# modA (Molybdate-binding protein ModA), Escherichia coli

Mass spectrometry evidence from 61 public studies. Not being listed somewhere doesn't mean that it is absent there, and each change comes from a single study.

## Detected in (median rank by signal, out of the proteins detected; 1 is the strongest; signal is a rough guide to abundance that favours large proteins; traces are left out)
• cultured cells (Escherichia coli with Eggerthella lenta): rank 300 of 1300 (1 study)
• cultured cells (Escherichia coli with Escherichia virus T7): rank 540 of 2700 (1 study)
• cultured cells: rank 560 of 1700 (53 studies, middle half 350 to 770)
• biofilm: rank 780 of 2100 (2 studies, 650 to 910)
• cultured cells (Escherichia coli with Escherichia phage hildybeyeler): rank 1200 of 2400 (1 study)

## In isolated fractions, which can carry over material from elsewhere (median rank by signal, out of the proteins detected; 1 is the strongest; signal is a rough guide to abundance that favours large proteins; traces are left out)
• colony biofilm, outer membrane and extracellular matrix: rank 23 of 610 (1 study)
• cultured cells, extracellular vesicles: rank 140 of 660 (2 studies, 65 to 220)

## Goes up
• Escherichia coli K-12 MG1655 cells grown in MOPS glucose minimal medium; aerobic vs anaerobic growth, wild type: 2.4× (n=3)
• Escherichia coli MG1655 cultures grown to mid-log phase; rpoB H526Y mutant vs wild type: 1.9× (n=3)
• Escherichia coli K-12 MG1655 cells grown in Gutnick minimal medium and nitrogen-starved for 24 h; hfq deletion vs wild type: 1.5× (n=3)
• Escherichia coli K-12 MG1655 cultures in minimal medium; 0.95 mM glyphosate added at 4 h (acute) vs vehicle control: 3.6× (n=3)
• engineered formatotrophic Escherichia coli K4 strains; K4M* strain vs K4e parental strain: 3.4× (n=3)
• engineered formatotrophic Escherichia coli K4 strains; evolved K4Me2 vs K4e parental strain: 4.1× (n=3)
• engineered E. coli strain MX203 cultures; 0.05 mM IPTG vs no IPTG, phaB plasmid: 3.7× (n=3)
• engineered E. coli strain MX203 cultures; 0.5 mM IPTG vs no IPTG, phaB plasmid: 2.7× (n=3)
• human SNU-C5 colorectal cancer cells; EPEC-0 infection (2 h) vs uninfected: 6.4× (n=2)
• human SNU-C5 colorectal cancer cells; EPEC-1 infection (2 h) vs uninfected: 30× (n=2)
• human SNU-C5 colorectal cancer cells; EPEC-2 infection (2 h) vs uninfected: 25× (n=2)
• human SNU-C5 colorectal cancer cells; EPEC-1 TirAA infection (2 h) vs uninfected: 46× (n=2)

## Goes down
• Escherichia coli W3110 Δrha cells carrying a rhamnose-inducible expression vector, grown in LB; periplasmic hGH production (DsbA signal peptide) vs empty vector: quantified only in empty vector (n=3)
• Escherichia coli W3110 Δrha cells carrying a rhamnose-inducible expression vector, grown in LB; periplasmic hGH production (OmpA signal peptide) vs empty vector: quantified only in empty vector (n=3)
• Escherichia coli W3110 Δrha cells carrying a rhamnose-inducible expression vector, grown in LB; periplasmic hGH production (PhoA signal peptide) vs empty vector: quantified only in empty vector (n=3)
• Escherichia coli clinical strain B36 cells; human serum vs RPMI medium, 2 h: 2.2× (n=6)
• Escherichia coli clinical strain MS14387 cells; human serum vs RPMI medium, 2 h: 2.4× (n=6)
• Escherichia coli K12 cells recovered from titanium discs after 24 h; nanopillar surface NW-850-5 vs smooth titanium control surface: 1.4× (n=3)
• Escherichia coli K-12 cells growing in LB; 90 min outgrowth vs stationary phase (0 min): 2.9× (n=2)
• Escherichia coli K-12 cultures; reduced CM-AMP1 (sub-lethal) vs untreated: 2.1× (n=5)
• Escherichia coli ATCC 25922 grown to early stationary phase in Mueller-Hinton broth; nitroxoline-resistant mutant M1 vs wild type: 1.6× (n=4)
• Escherichia coli ATCC 25922 grown to early stationary phase in Mueller-Hinton broth; nitroxoline-resistant mutant M10 vs wild type: 2.3× (n=4)
• Escherichia coli BW25113 cells grown anaerobically in LB with nitrate; tusA deletion vs wild type: 3.4× (n=3)
• Escherichia coli BW25113 cells grown anaerobically in LB with nitrate; mnmA deletion vs wild type: 1.8× (n=3)
• Escherichia coli K-12 MG1655 cultures in minimal medium; 0.95 mM glyphosate from start (chronic) vs vehicle control: 2× (n=3)
• Escherichia coli ATCC 25922 cells grown in LB to early stationary phase; corramycin (0.125x MIC) vs DMSO: 1.5× (n=4)
• Escherichia coli BW25113 cells grown in Mueller Hinton broth, exponential phase; tolC ybjP double deletion vs wild type, exponential phase: 2.1× (n=3)
• Escherichia coli BW25113 cells grown in Mueller Hinton broth, stationary phase; tolC ybjP double deletion vs wild type, stationary phase: 2.1× (n=3)

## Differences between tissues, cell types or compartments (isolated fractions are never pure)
• Escherichia coli cultured cells; outer membrane vesicles vs parent whole bacteria: 2.5× higher (n=3)